**BioID2 proximity labelling of endogenous CLUH in mouse embryoid bodies**

Mouse E14 embryonic stem cells carrying BioID2 fused to endogenous CLUH, or expressing GFP–BioID2 as a background control, were differentiated into embryoid bodies by six days of suspension culture followed by four days of attached growth, then labelled with biotin for 24 hours before streptavidin capture. Embryoid bodies are mixed aggregates of cells starting to differentiate along several lineages, and CLUH is a cytosolic RNA-binding protein that binds mRNAs for mitochondrial proteins.

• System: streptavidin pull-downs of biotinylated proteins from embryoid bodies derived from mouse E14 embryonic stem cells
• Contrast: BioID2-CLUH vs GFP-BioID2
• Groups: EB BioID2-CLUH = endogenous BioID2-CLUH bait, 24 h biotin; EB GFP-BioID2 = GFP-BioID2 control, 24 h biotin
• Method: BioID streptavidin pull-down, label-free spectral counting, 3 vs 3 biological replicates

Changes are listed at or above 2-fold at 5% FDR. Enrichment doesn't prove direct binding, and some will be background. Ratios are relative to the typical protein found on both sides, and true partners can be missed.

Of 310 proteins compared, 23 were enriched.

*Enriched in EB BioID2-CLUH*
60 kDa heat shock protein, mitochondrial (Hspd1) [P63038]: 26x, 3/3 agree; ATP synthase F(1) complex subunit alpha, mitochondrial (Atp5f1a) [Q03265]: 19x, 3/3 agree; Large ribosomal subunit protein eL8 (Rpl7a) [P12970]: 14x, 3/3 agree; Phenylalanine--tRNA ligase beta subunit (Farsb) [Q9WUA2]: 12x, 3/3 agree; Stress-70 protein, mitochondrial (Hspa9) [GRP75_MOUSE]: 11x, 3/3 agree; Thyroid hormone receptor-associated protein 3 (Thrap3) [Q569Z6]: 8.9x, 3/3 agree; Segment polarity protein dishevelled homolog DVL-2 (Dvl2) [Q60838]: 3.9x, 3/3 agree.

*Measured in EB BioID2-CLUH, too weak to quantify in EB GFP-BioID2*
Clustered mitochondria protein homolog (Cluh) [Q5SW19]: 3/3 replicates; Delta-1-pyrroline-5-carboxylate synthase (Aldh18a1) [Q9Z110]: 3/3 replicates; Malate dehydrogenase, mitochondrial (Mdh2) [P08249]: 3/3 replicates; Presequence protease, mitochondrial (Pitrm1) [Q8K411]: 3/3 replicates; Leucine-rich PPR motif-containing protein, mitochondrial (Lrpprc) [Q6PB66]: 3/3 replicates; MICOS complex subunit Mic60 (Immt) [Q8CAQ8]: 3/3 replicates; NADH-ubiquinone oxidoreductase 75 kDa subunit, mitochondrial (Ndufs1) [Q91VD9]: 3/3 replicates; Microtubule-associated protein 4 (Map4) [P27546]: 3/3 replicates; Peroxiredoxin-6 (Prdx6) [O08709]: 3/3 replicates; Aconitate hydratase, mitochondrial (Aco2) [Q99KI0]: 3/3 replicates; Dihydrolipoyllysine-residue acetyltransferase component of pyruvate dehydrogenase complex, mitochondrial (Dlat) [Q8BMF4]: 3/3 replicates; Branched-chain-amino-acid aminotransferase, cytosolic (Bcat1) [P24288]: 3/3 replicates; 2-oxoglutarate dehydrogenase complex component E1 (Ogdh) [Q60597]: 3/3 replicates; Isocitrate dehydrogenase [NADP], mitochondrial (Idh2) [P54071]: 3/3 replicates; Eukaryotic translation initiation factor 2 subunit 3, X-linked (Eif2s3x) [Q9Z0N1]: 3/3 replicates.
Phosphoenolpyruvate carboxykinase [GTP], mitochondrial (Pck2) [Q8BH04]: 3/3 replicates.

The enriched set is dominated by nucleus-encoded mitochondrial proteins, including Hspd1, Hspa9, Atp5f1a, Lrpprc, Immt, Mdh2, Aco2 and components of the pyruvate and 2-oxoglutarate dehydrogenase complexes (Dlat, Ogdh). The microtubule-associated protein Map4 and the translation-related Rpl7a and Farsb are also enriched.